Proteome changes in day-12 adult Caenorhabditis elegans after ncl-1 RNAi

Older C. elegans at adult day 12 fed bacteria expressing ncl-1 dsRNA were compared with age-matched worms on empty-vector control RNAi. NCL-1 is a repressor of ribosomal RNA synthesis by RNA polymerase I. Knocking it down raises ribosome biogenesis and is associated with premature metabolic decline and a shorter lifespan.

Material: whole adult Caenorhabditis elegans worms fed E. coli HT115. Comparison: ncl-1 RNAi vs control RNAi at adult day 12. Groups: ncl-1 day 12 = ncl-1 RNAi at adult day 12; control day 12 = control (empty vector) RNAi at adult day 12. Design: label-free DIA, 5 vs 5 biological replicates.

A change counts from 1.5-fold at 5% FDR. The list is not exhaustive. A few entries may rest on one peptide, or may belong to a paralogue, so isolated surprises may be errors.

Of 5036 proteins compared, 231 were higher and 131 lower in “ncl-1 day 12” than in “control day 12”.

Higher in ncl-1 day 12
symbol	protein	factor	replicates agreeing
popl-1	Ribonucleases P/MRP protein subunit popl-1	5.4x	5/5
F23B12.7	Uncharacterized protein F23B12.7	5x	5/5
rpoa-2	DNA-directed RNA polymerase I subunit RPA2 homolog	4.9x	5/5
CELE_F57B10.8	Activator of basal transcription 1	4.4x	5/5
B0280.9	U3 small nucleolar RNA-associated protein 18 homolog	4.4x	5/5
tag-184	UTP small subunit (SSU) processome component homolog	3.9x	5/5
ttr-53	TransThyretin-Related family domain	3.7x	5/5
ZK795.3	Brix domain-containing protein ZK795.3	3.7x	5/5
CELE_T04A8.6	RRM domain-containing protein	3.7x	5/5
rbd-1	RBD (RNA binding domain) protein	3.7x	5/5
CELE_T06E6.1	WD repeat-containing protein 74	3.7x	5/5
CELE_W06E11.1	RNB domain-containing protein	3.7x	5/5
nol-9	Polynucleotide 5'-hydroxyl-kinase nol-9	3.5x	5/5
pro-2	Nucleolar complex protein 2 homolog	3.5x	5/5
CELE_F13H8.2	Small-subunit processome Utp12 domain-containing protein	3.4x	5/5
emg-1	Ribosomal RNA small subunit methyltransferase nep-1	3.4x	5/5
rpac-40	RNA Polymerase I/III (A/C) shared subunit	3.4x	5/5
C18A3.3	Probable rRNA-processing protein EBP2 homolog	3.4x	5/5
rpoa-1	DNA-directed RNA polymerase subunit	3.4x	5/5
tag-267	Major sperm protein	3.3x	5/5
CELE_Y53C12B.1	U3 small nucleolar RNA-associated protein 13 C-terminal domain-containing protein	3.3x	5/5
CELE_T05H4.10	Nucleolar pre-ribosomal-associated protein 1 C-terminal domain-containing protein	3.2x	5/5
nsun-1	26S rRNA (cytosine-C(5))-methyltransferase nsun-1	3.2x	5/5
rpoa-49	RNA POlymerase I (A) subunit	3.2x	5/5
ZK512.2	Probable ATP-dependent RNA helicase DDX55 homolog	3.1x	5/5
K12H4.3	Ribosome biogenesis protein BRX1 homolog	3.1x	5/5
CELE_Y45F10D.7	WD_REPEATS_REGION domain-containing protein	3.1x	5/5
CELE_F25H8.2	H/ACA ribonucleoprotein complex non-core subunit NAF1	3.1x	5/5
wdr-12	Ribosome biogenesis protein WDR12 homolog	3.1x	5/5
F44G4.1	Brix domain-containing protein F44G4.1	3.1x	5/5
rpac-19	Probable DNA-directed RNA polymerases I and III subunit RPAC2	3.1x	5/5
nol-56	Nucleolar protein 56	3x	5/5
nol-16	Nucleolar protein 16	3x	5/5
CELE_H35B03.2	Ribonuclease P protein subunit p30	3x	5/5
3E324	WD repeat-containing protein 55	3x	5/5
F55F8.3	Periodic tryptophan protein 2 homolog	3x	5/5
CELE_T02H6.1	WD_REPEATS_REGION domain-containing protein	3x	5/5
CELE_Y23H5B.5	U3 small nucleolar RNA-associated protein 15 homolog	3x	5/5
F10E9.4	Uncharacterized protein F10E9.4	3x	5/5
fib-1	rRNA 2'-O-methyltransferase fibrillarin	2.9x	5/5
lpd-2	LiPid Depleted	2.9x	5/5
C18D11.3	Fcf2 domain-containing protein	2.9x	5/5
CELE_F53F4.11	Ribosomal L1 domain-containing protein	2.9x	5/5
nol-5	NucleOLar protein	2.9x	5/5
CELE_ZK792.5	Nucleolar protein 9	2.9x	5/5
ZK1127.4	Protein BCCIP homolog	2.9x	5/5
CELE_H20J04.4	RNA helicase	2.9x	5/5
CELE_D2030.3	Fanconi anemia group I protein	2.9x	5/5
T20B12.3	Uncharacterized protein T20B12.3	2.9x	5/5
CELE_F33A8.4	CTCHY-type domain-containing protein	2.9x	5/5
C37H5.5	Nucleolar complex protein 3 homolog	2.9x	5/5
CELE_T01B7.5	Sas10 C-terminal domain-containing protein	2.9x	5/5
nol-10	NucleOLar protein	2.9x	5/5
CELE_H06I04.3	Putative rRNA methyltransferase	2.8x	5/5
Y48A6B.3	Putative H/ACA ribonucleoprotein complex subunit 2-like protein	2.8x	5/5
CELE_Y41D4B.11	DUF1014-domain-containing protein	2.8x	5/5
nog-1	Nucleolar GTP-binding protein 1	2.8x	5/5
CELE_F49D11.10	WD_REPEATS_REGION domain-containing protein	2.8x	5/5
rrp-1	Ribosomal RNA processing protein 1 homolog	2.8x	5/5
CELE_Y23H5B.6	ATP-dependent RNA helicase	2.7x	5/5
C16C10.8	Uncharacterized protein C16C10.8	2.7x	5/5
jmjc-1	Bifunctional lysine-specific demethylase and histidyl-hydroxylase NO66	2.7x	5/5
garr-1	Probable H/ACA ribonucleoprotein complex subunit 1-like protein	2.7x	5/5
let-716	rRNA biogenesis protein RRP5	2.7x	5/5
Y48B6A.1	Ribosome biogenesis protein BOP1 homolog	2.7x	5/5
CELE_ZK858.7	tRNA (adenine(58)-N(1))-methyltransferase non-catalytic subunit TRM6	2.7x	5/5
B0511.6	ATP-dependent RNA helicase	2.7x	5/5
CELE_F10E7.5	Ribosome assembly factor mrt4	2.7x	5/5
lpd-7	Pescadillo homolog	2.7x	5/5
CELE_T10B5.3	Small-subunit processome Utp12 domain-containing protein	2.7x	5/5
mac-1	Protein mac-1	2.7x	5/5
CELE_K04C2.2	DNA polymerase V	2.6x	5/5
CELE_Y57A10A.27	Armadillo repeat-containing protein 4	2.6x	5/5
CELE_Y49F6B.2	Fcf2 pre-rRNA processing C-terminal domain-containing protein	2.6x	5/5
CELE_W09C5.1	Ribosome biogenesis protein NSA2 homolog	2.6x	5/5
CELE_K07F5.14	NUC153 domain-containing protein	2.6x	5/5
ZK686.2	Putative ATP-dependent RNA helicase ZK686.2	2.6x	5/5
C43E11.9	60S ribosome subunit biogenesis protein NIP7 homolog	2.6x	5/5
CELE_K05C4.5	WD_REPEATS_REGION domain-containing protein	2.5x	5/5
C48B6.2	U3 small nucleolar ribonucleoprotein protein imp3	2.5x	5/5
CELE_Y75B8A.7	U3 small nucleolar ribonucleoprotein protein MPP10	2.5x	5/5
rbm-28	RNA Binding Motif protein homolog	2.5x	5/5
puf-12	Pumilio domain-containing protein 12	2.5x	5/5
dkc-1	Putative H/ACA ribonucleoprotein complex subunit 4	2.5x	5/5
nola-3	Putative H/ACA ribonucleoprotein complex subunit 3	2.5x	5/5
rrsr-1	Ribosome biogenesis regulatory protein homolog	2.5x	5/5
CELE_F55F8.2	ATP-dependent RNA helicase	2.4x	5/5
CELE_Y66D12A.9	Proteasome activator complex subunit 3	2.4x	5/5
nucl-1	Nucleolin homolog 1	2.4x	5/5
ngp-1	Nuclear/nucleolar GTP-binding Protein family	2.4x	5/5
B0507.10	Protein containing ALS2cr12 (ALS2CR12) signature	2.4x	5/5
spot-1	Putative methyltransferase spot-1	2.4x	5/5
CELE_F58B3.4	NUC153 domain-containing protein	2.4x	5/5
CELE_JC8.2	WD_REPEATS_REGION domain-containing protein	2.4x	5/5
B0024.11	Putative pseudouridine synthase B0024.11	2.4x	5/5
K07E1.1	Probable inactive acireductone dioxygenase 2	2.4x	4/4
W09C3.4	Probable DNA-directed RNA polymerase III subunit RPC6	2.4x	5/5
CELE_K10C3.5	Elongation factor-like 1	2.4x	5/5
lpd-6	LiPid Depleted	2.4x	5/5
pus-1	tRNA pseudouridine synthase	2.4x	5/5
ZC434.4	Ribosomal RNA-processing protein 7 homolog	2.3x	5/5
Y37E11AM.3	Uncharacterized protein	2.3x	5/5
C16C10.2	Probable U3 small nucleolar RNA-associated protein 11	2.3x	5/5
CELE_Y48B6A.13	Diphosphomevalonate decarboxylase	2.3x	5/5
cec-2	C.Elegans Chromodomain protein	2.2x	5/5
rsl-24D1	Probable ribosome biogenesis protein RLP24	2.2x	5/5
CELE_Y47G6A.9	DNA-directed RNA polymerase III subunit	2.2x	5/5
byn-1	Uncharacterized protein byn-1	2.2x	5/5
dur-1	Dauer Up-Regulated	2.2x	5/5
Y39B6A.33	Ribosome biogenesis protein NOP53	2.2x	5/5
dhps-1	Deoxyhypusine synthase	2.2x	5/5
rpc-2	DNA-directed RNA polymerase subunit beta	2.2x	5/5
CELE_Y111B2A.12	WD_REPEATS_REGION domain-containing protein	2.2x	5/5
hoe-1	Zinc phosphodiesterase ELAC protein 2 homolog	2.1x	5/5
CELE_W04C9.4	Uncharacterized protein	2.1x	5/5
CELE_Y53G8AR.8	ATP synthase subunit s-like protein	2.1x	5/5
CELE_R02F2.7	Myb-binding protein 1A-like protein	2.1x	5/5
C24H12.4	RNA helicase	2.1x	5/5
ddx-27	DEAD boX helicase homolog	2.1x	5/5
CELE_Y66A7A.2	Ribonuclease P/MRP protein subunit POP5	2.1x	4/4
CELE_Y41C4A.9	Digestive organ expansion factor homolog	2.1x	5/5
trm-1	tRNA (guanine(26)-N(2))-dimethyltransferase	2.1x	5/5
F54F2.7	Uncharacterized protein F54F2.7	2.1x	5/5
dis-3	Probable exosome complex exonuclease RRP44	2.1x	5/5
CELE_F11A10.7	RRM domain-containing protein	2.1x	5/5
CELE_E01A2.5	Diphthine--ammonia ligase	2.1x	5/5
dao-5	Nucleolar protein dao-5	2x	5/5
CELE_F10E9.11	rRNA-processing protein FYV7	2x	5/5
CELE_Y17G7B.12	RNA exonuclease 4	2x	5/5
C03H5.3	SRF-dependent transcription regulation-associated protein	2x	5/5
E02H1.1	Probable dimethyladenosine transferase	2x	5/5
pro-3	Protein SDA1 homolog	2x	5/5
ttr-42	TransThyretin-Related family domain	2x	5/5
riok-2	Serine/threonine-protein kinase RIO2	2x	5/5
C26F1.3	Uncharacterized protein C26F1.3	2x	5/5
Y54E10A.10	Ribosome production factor 2 homolog	1.9x	5/5
toe-1	HEAT repeat-containing protein 1 homolog	1.9x	5/5
lron-8	ELRR (Extracellular Leucine-Rich Repeat) ONly	1.9x	5/5
CELE_Y54H5A.1	Glutamate-rich WD repeat-containing protein 1	1.9x	5/5
C16A3.6	Protein MAK16 homolog	1.9x	5/5
CELE_T09B4.8	Alanine--glyoxylate aminotransferase 2, mitochondrial	1.9x	5/5
C53A5.17	tRNA (guanine(37)-N(1))-methyltransferase	1.9x	5/5
parn-2	PARN (Poly(A)-specific RiboNuclease) homolog	1.9x	5/5
eif-6	Eukaryotic translation initiation factor 6	1.9x	5/5
gst-24	Glutathione S-Transferase	1.9x	5/5
trd-1	Tetratricopeptide repeat-containing protein trd-1	1.9x	5/5
phy-2	Prolyl 4-hydroxylase subunit alpha-2	1.9x	5/5
CELE_Y94H6A.5	RNA helicase	1.9x	5/5
F32A5.4	Uncharacterized protein F32A5.4	1.9x	5/5
exos-4.2	EXOSome (Multiexonuclease complex) component	1.9x	5/5
CELE_T14B4.1	tRNA/rRNA methyltransferase SpoU type domain-containing protein	1.9x	5/5
C37A5.3	FIP (Fungus-Induced Protein) Related	1.8x	5/5
dph-2	2-(3-amino-3-carboxypropyl)histidine synthase subunit 2	1.8x	5/5
CELE_F54C9.9	Protein KRI1 homolog	1.8x	5/5
F52C9.3	Uncharacterized protein F52C9.3	1.8x	5/5
dohh-1	Deoxyhypusine hydroxylase	1.8x	5/5
nap-1	Nucleosome Assembly Protein	1.8x	5/5
CELE_ZK813.1	FIP (Fungus-Induced Protein) Related	1.8x	5/5
hum-2	Heavy chain, Unconventional Myosin	1.8x	5/5
exos-7	EXOSome (Multiexonuclease complex) component	1.8x	5/5
elpc-2	ELongator complex Protein Component	1.8x	5/5
eol-1	Enhanced Olfactory Learning	1.8x	5/5
CELE_Y51H7C.7	Nuclear nucleic acid-binding protein C1D	1.8x	5/5
CELE_H24K24.4	tRNA (uracil(54)-C(5))-methyltransferase	1.8x	5/5
vars-1	Valyl Amino-acyl tRNA Synthetase	1.8x	5/5
tbh-1	Tyramine beta-hydroxylase	1.7x	5/5
abtm-1	ABC Transporter, Mitochondrial	1.7x	5/5
CELE_F20A1.10	Transcellular chaperone signaling (X)cross tissue	1.7x	5/5
arrd-14	ARRestin Domain protein	1.7x	5/5
CELE_Y62H9A.3	Candidate secreted effector protein	1.7x	5/5
CELE_ZK430.7	DDB1- and CUL4-associated factor 13	1.7x	5/5
lec-5	Galectin	1.7x	5/5
CELE_T19B10.2	DUF19 domain-containing protein	1.7x	5/5
rpb-10	DNA-directed RNA polymerases I, II, and III subunit RPABC5	1.7x	5/5
znf-593	Zinc finger protein 593 homolog	1.7x	5/5
CELE_T20D3.3	CHCH domain-containing protein	1.7x	5/5
rpb-8	Probable DNA-directed RNA polymerases I, II, and III subunit RPABC3	1.7x	5/5
C45G9.2	Uncharacterized tRNA-dihydrouridine synthase-like protein C45G9.2	1.7x	5/5
tyr-4	TYRosinase	1.7x	5/5
CELE_Y54E10A.6	B3/B4 tRNA-binding domain-containing protein	1.7x	5/5
rpb-5	DNA-directed RNA polymerases I, II, and III subunit RPABC1	1.7x	5/5
rpb-12	RNA Polymerase II (B) subunit	1.7x	5/5
tag-151	Pre-rRNA-processing protein TSR1 homolog	1.7x	5/5
CELE_Y48G8AL.5	tRNA (cytosine(34)-C(5))-methyltransferase	1.7x	5/5
exos-9	EXOSome (Multiexonuclease complex) component	1.7x	5/5
exos-3	EXOSome (Multiexonuclease complex) component	1.7x	5/5
let-611	DNA-directed RNA polymerase III subunit RPC3	1.7x	5/5
C17G10.2	Cns1/TTC4 wheel domain-containing protein	1.7x	5/5
C01B10.8	Methyltransferase domain-containing protein	1.7x	5/5
C44E4.4	Lupus La protein	1.7x	5/5
ZK1236.5	Uncharacterized protein ZK1236.5	1.6x	5/5
CELE_Y54H5A.2	Protein HGH1 homolog	1.6x	5/5
nhr-49	Nuclear hormone receptor family member nhr-49	1.6x	5/5
C17G10.1	uS12 prolyl 3-hydroxylase	1.6x	5/5
Y92H12BL.4	MTTase N-terminal domain-containing protein	1.6x	5/5
CELE_T19D12.4	VWFA domain-containing protein	1.6x	5/5
CELE_F55H12.4	DB domain-containing protein	1.6x	5/5
nas-11	Zinc metalloproteinase nas-11	1.6x	5/5
nol-6	NucleOLar protein	1.6x	5/5
nas-37	Zinc metalloproteinase nas-37	1.6x	5/5
CELE_D1054.10	DUF1525 domain-containing protein	1.6x	5/5
CELE_Y62H9A.4	DUF4362 domain-containing protein	1.6x	5/5
CELE_F55B11.2	DUF19 domain-containing protein	1.6x	5/5
CELE_Y53H1B.2	Slit-like 3 protein	1.6x	5/5
CELE_ZK287.7	RNA_ligase domain-containing protein	1.6x	5/5
CELE_F44E2.10	Malectin domain-containing protein	1.6x	5/5
dld-1	Dihydrolipoyl dehydrogenase, mitochondrial	1.6x	5/5
C27F2.9	JmjC domain-containing protein	1.6x	5/5
CELE_T25G3.3	60S ribosomal export protein NMD3	1.6x	5/5
fkb-5	Peptidyl-prolyl cis-trans isomerase	1.6x	5/5
CELE_Y57A10A.13	3'-5' exonuclease domain-containing protein	1.6x	5/5
tgt-1	Queuine tRNA-ribosyltransferase catalytic subunit	1.6x	5/5
simr-1	Protein simr-1	1.6x	5/5
cle-1	CLE-1C protein	1.6x	5/5
gfm-1	Elongation factor G, mitochondrial	1.6x	5/5
Y92H12BL.1	Threonylcarbamoyladenosine tRNA methylthiotransferase	1.6x	5/5
CELE_F26E4.4	DNA-directed RNA polymerase III subunit RPC4	1.5x	5/5
fbxa-101	F-box A protein	1.5x	5/5
CELE_M01H9.3	Expressed conserved protein	1.5x	5/5
nas-9	Zinc metalloproteinase nas-9	1.5x	5/5
oxa-1	OXA mitochondrial inner membrane insertase homolog	1.5x	5/5
riok-1	Serine/threonine-protein kinase RIO1	1.5x	5/5
CELE_F59A2.5	L antigen family member 3	1.5x	5/5
ccg-1	Conserved Cysteine/Glycine domain protein	1.5x	5/5
C04F12.1	Piwi domain-containing protein	1.5x	5/5
phb-1	Mitochondrial prohibitin complex protein 1	1.5x	5/5
CELE_F32D8.5	Transmembrane protein 70 homolog, mitochondrial	1.5x	5/5
tut-1	Cytoplasmic tRNA 2-thiolation protein 1	1.5x	5/5
elpc-3	Elongator complex protein 3	1.5x	5/5
exos-1	Exosome complex component CSL4 homolog	1.5x	5/5
CELE_Y51H4A.15	Pre-rRNA-processing protein TSR2 homolog	1.5x	5/5

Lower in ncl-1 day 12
gene	name	factor	replicates agreeing
CELE_Y52B11A.10	MI domain-containing protein	24x	5/5
iglr-2	Immunoglobulin domain and leucine-rich repeat-containing protein 2	4x	4/4
CELE_F07G6.10	Saposin B-type domain-containing protein	2.8x	3/3
pie-1	Pharynx and intestine in excess protein 1	2.6x	2/2
klo-1	KLOtho (Mammalian aging-associated protein) homolog	2.4x	5/5
CELE_F58B4.5	CHK kinase-like domain-containing protein	2.4x	5/5
cpr-6	Cathepsin B-like cysteine proteinase 6	2.4x	5/5
folt-2	Folate-like transporter 2	2.4x	4/4
C30G12.2	DeHydrogenases, Short chain	2.4x	5/5
CELE_W08F4.3	Sigma non-opioid intracellular receptor 1	2.3x	5/5
CELE_F49C12.7	CHK kinase-like domain-containing protein	2.3x	5/5
CELE_F23D12.11	GLOBIN domain-containing protein	2.3x	5/5
lipl-1	Lipase lipl-1	2.3x	5/5
C36C5.5	T20D4.11-like domain-containing protein	2.3x	5/5
hphd-1	Hydroxyacid-oxoacid transhydrogenase, mitochondrial	2.2x	5/5
dod-24	Downstream Of DAF-16 (Regulated by DAF-16)	2.2x	5/5
C51E3.6	Solute carrier family 23 member 2	2.2x	5/5
ugt-62	UDP-glucuronosyltransferase	2.2x	5/5
dhs-26	DeHydrogenases, Short chain	2.2x	5/5
B0205.13	NADH dehydrogenase [ubiquinone] 1 alpha subcomplex subunit 1	2.1x	5/5
fmo-2	Dimethylaniline monooxygenase	2.1x	5/5
C15B12.8	sarcosine oxidasee (formaldehyde-forming)	2.1x	4/4
egg-3	Protein tyrosine phosphatase-like protein egg-3	2.1x	5/5
col-73	COLlagen	2.1x	5/5
Y45F10C.2/C08F11.12	UPF0375 protein Y45F10C.2	2.1x	5/5
CELE_Y71H2B.1	ACB domain-containing protein	2.1x	5/5
CELE_Y49G5A.1	BPTI/Kunitz inhibitor domain-containing protein	2.1x	4/4
ugt-22	UDP-glucuronosyltransferase	2x	5/5
CELE_H25K10.4	DUF4440 domain-containing protein	2x	5/5
meg-1	Protein meg-1	2x	2/2
lys-4	LYSozyme	2x	5/5
ppm-2	Probable protein phosphatase 2C T23F11.1	2x	5/5
CELE_Y7A5A.1	Delta(24)-sterol reductase	2x	5/5
CELE_F42A10.7	MD-2-related lipid-recognition domain-containing protein	2x	5/5
CELE_T12D8.5	Secreted protein	2x	5/5
dhs-20	DeHydrogenases, Short chain	2x	5/5
ilys-5	Invertebrate LYSozyme	2x	5/5
mex-6	Zinc finger protein mex-6	2x	5/5
CELE_F19F10.3	DUF4440 domain-containing protein	2x	5/5
CELE_K01F9.2	Uncharacterized protein	2x	5/5
egg-4/egg-5	Inactive protein-tyrosine phosphatase egg-4	2x	5/5
daf-36	Cholesterol 7-desaturase	1.9x	4/4
CELE_F57F5.1	Peptidase C1A papain C-terminal domain-containing protein	1.9x	5/5
lec-9	Galectin	1.9x	5/5
ule-4	UPF0375 protein ule-4	1.9x	5/5
C01H6.4	Flavin-containing monooxygenase	1.9x	5/5
cdr-2	CaDmium Responsive	1.9x	5/5
sams-1	Probable S-adenosylmethionine synthase 1	1.9x	5/5
CELE_F54D5.12	D-2-hydroxyglutarate dehydrogenase, mitochondrial	1.8x	5/5
ech-7	Enoyl-CoA Hydratase	1.8x	4/5
C10C5.5	Aminoacylase-1	1.8x	3/3
C10C5.3	Aminoacylase-1	1.8x	5/5
acox-1.5	Probable acyl-coenzyme A oxidase acox-1.5	1.8x	5/5
gcsh-1	Glycine Cleavage System H protein	1.8x	5/5
rmd-1	Regulator of microtubule dynamics protein 1	1.8x	5/5
oma-2	CCCH-type zinc finger protein oma-2	1.8x	5/5
hpd-1	4-hydroxyphenylpyruvate dioxygenase	1.8x	5/5
lbp-7	Fatty acid-binding protein homolog 7	1.8x	5/5
C10C5.4	Aminoacylase-1	1.7x	5/5
CELE_K10C2.1	Carboxypeptidase	1.7x	5/5
ugt-46	Putative UDP-glucuronosyltransferase ugt-46	1.7x	5/5
pud-2.1	Protein Up-regulated in Daf-2(Gf)	1.7x	5/5
cyp-33c8	CYtochrome P450 family	1.7x	5/5
CELE_W03F11.1	Chitin-binding type-2 domain-containing protein	1.7x	5/5
CELE_K08F4.1	AAA+ ATPase domain-containing protein	1.7x	5/5
CELE_W10G11.19	DUF4105 domain-containing protein	1.7x	5/5
cdr-6	CaDmium Responsive	1.7x	5/5
CELE_D1054.8	DeHydrogenases, Short chain	1.7x	4/5
lec-11	Galectin	1.7x	5/5
cbl-1	Cystathionine Beta Lyase	1.7x	5/5
C46C2.5	DUF19 domain-containing protein	1.7x	5/5
CELE_W05F2.3	Transmembrane protein	1.7x	5/5
spp-3	SaPosin-like Protein family	1.7x	5/5
dpf-2	Dipeptidyl peptidase family member 2	1.7x	5/5
lbp-2	Fatty acid-binding protein homolog 2	1.7x	5/5
mtm-5	Myotubularin-related protein 5	1.6x	5/5
CELE_F59B1.2	Secreted protein	1.6x	5/5
CELE_F18A1.7	Chondroitin proteoglycan 4 domain-containing protein	1.6x	5/5
dct-11	DAF-16/FOXO Controlled, germline Tumor affecting	1.6x	5/5
dhs-3	Protein dhs-3	1.6x	5/5
CELE_F13G11.3	Uterine Lumin Expressed/locailized	1.6x	5/5
CELE_T03F1.11	EF-hand domain-containing protein	1.6x	5/5
ttr-35	TransThyretin-Related family domain	1.6x	5/5
gly-10	Putative polypeptide N-acetylgalactosaminyltransferase 10	1.6x	4/4
CELE_T22B7.7	HotDog ACOT-type domain-containing protein	1.6x	5/5
C23H4.3	Carboxylesterase type B domain-containing protein	1.6x	5/5
CELE_F15E6.3	RNA binding protein	1.6x	5/5
ttr-46	Transthyretin-like protein 46	1.6x	5/5
C17F4.7	MD-2-related lipid-recognition domain-containing protein	1.6x	5/5
ced-10	Ras-related protein ced-10	1.6x	4/5
CELE_ZK899.2	Acyltransferase 3 domain-containing protein	1.6x	5/5
F10G2.1	UPF0376 protein F10G2.1	1.6x	5/5
CELE_W04B5.3	Galectin	1.6x	5/5
CELE_M02H5.8	30S ribosomal protein S15	1.6x	5/5
CELE_T28D6.3	Cystatin domain-containing protein	1.6x	5/5
CELE_ZK228.3	YitH/HolE acetyltransferase (GNAT) domain-containing protein	1.6x	5/5
bcat-1	Branched-chain-amino-acid aminotransferase, cytosolic	1.6x	5/5
cks-1	Cyclin-dependent kinases regulatory subunit	1.6x	5/5
ttr-36	TransThyretin-Related family domain	1.6x	5/5
oma-1	CCCH-type zinc finger protein oma-1	1.6x	5/5
CELE_F22F4.5	DUF4265 domain-containing protein	1.6x	5/5
CELE_T05E12.3	BTB domain-containing protein	1.6x	5/5
gst-10	Glutathione S-transferase P 10	1.6x	5/5
hgo-1	Homogentisate 1,2-dioxygenase	1.6x	5/5
CELE_Y37H2A.13	TransThyretin-Related family domain	1.6x	5/5
CELE_F16H6.10	FTH domain-containing protein	1.6x	5/5
CELE_T16G1.7	CHK kinase-like domain-containing protein	1.6x	5/5
CELE_Y51F10.7	MD-2-related lipid-recognition domain-containing protein	1.6x	5/5
CELE_R11.1	Mitochondrial 2-oxodicarboxylate carrier	1.5x	5/5
dhs-2	DeHydrogenases, Short chain	1.5x	5/5
CELE_Y39F10B.1	FIP-RBD domain-containing protein	1.5x	5/5
cpr-4	Cathepsin B-like cysteine proteinase 4	1.5x	5/5
tba-7	TuBulin, Alpha	1.5x	5/5
aman-1	Alpha-mannosidase	1.5x	5/5
CELE_F17A9.5	NADH:flavin oxidoreductase/NADH oxidase N-terminal domain-containing protein	1.5x	5/5
lron-7	ELRR (Extracellular Leucine-Rich Repeat) ONly	1.5x	5/5
CELE_F10C1.9	Lamin	1.5x	5/5
CELE_Y105C5B.5	DUF4440 domain-containing protein	1.5x	5/5
haly-1	Histidine ammonia-lyase	1.5x	5/5
ZK1307.1	Uncharacterized protein ZK1307.1	1.5x	5/5
vem-1	Protein vem-1	1.5x	5/5
far-2	Fatty-acid and retinol-binding protein 2	1.5x	5/5
cpr-1	Gut-specific cysteine proteinase	1.5x	5/5
hpo-6	CUB_2 domain-containing protein	1.5x	5/5
dct-16	DAF-16/FOXO Controlled, germline Tumor affecting	1.5x	5/5
F56F10.1	Putative serine protease F56F10.1	1.5x	5/5
T01D1.4	Probable inactive acireductone dioxygenase 1	1.5x	5/5
CELE_R102.2	DUF4440 domain-containing protein	1.5x	5/5
ges-1	Gut esterase 1	1.5x	5/5
C26B9.5	Serine protease K12H4.7	1.5x	5/5
Y37D8A.2	Putative phospholipase B-like 1	1.5x	5/5

RNA polymerase I subunits RPOA-1, RPOA-2, RPOA-49 and RPAC-40 are higher, together with many pre-rRNA processing factors such as U3 snoRNP and SSU processome components. Among lower proteins are the klotho homolog KLO-1, the UDP-glucuronosyltransferases UGT-62 and UGT-22, and the lipase LIPL-1.